## Ixodes ricinus Translationally-controlled tumor protein homolog (A0A0K8R9F2)

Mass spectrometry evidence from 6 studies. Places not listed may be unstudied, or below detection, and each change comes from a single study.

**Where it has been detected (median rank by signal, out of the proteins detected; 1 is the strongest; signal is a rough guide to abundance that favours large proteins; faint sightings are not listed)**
• midgut [rank 70 of 620 (4 studies, 49 to 95)]
• eggs [rank 70 of 210 (1 study)]
• hemocytes [rank 86 of 220 (1 study)]

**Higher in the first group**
• two days of feeding vs unfed — midgut of Ixodes ricinus nymphs — 3.2× (n=3)
• fully fed vs unfed — midgut of Ixodes ricinus nymphs — 2.5× (n=3)
• 3 days of feeding vs unfed — midgut of adult female Ixodes ricinus ticks — 1.8× (n=3)
• 5 days of feeding vs unfed — midgut of adult female Ixodes ricinus ticks — 1.9× (n=3)
• 4 days after detachment vs unfed — midgut of adult female Ixodes ricinus ticks — 2.9× (n=3)
• 6 days after detachment vs unfed — midgut of adult female Ixodes ricinus ticks — 2.8× (n=3)
• 11 days after detachment vs unfed — midgut of adult female Ixodes ricinus ticks — 2.7× (n=3)

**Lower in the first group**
• arginine kinase RNAi knockdown vs GFP control RNAi — egg clutches of Ixodes ricinus females — 3.4× (n=3)